## Small ribosomal subunit protein eS28 (rps-28), Neurospora crassa [Q7S6W5]

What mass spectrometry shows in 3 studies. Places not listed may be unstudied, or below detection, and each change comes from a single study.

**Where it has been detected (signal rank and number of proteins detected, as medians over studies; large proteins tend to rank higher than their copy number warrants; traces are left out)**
• cultured cells; no. 370 of 3200 (2 studies, 230 to 510)
• mycelium; no. 1100 of 3600 (1 study)
• conidia; no. 1200 of 3600 (1 study)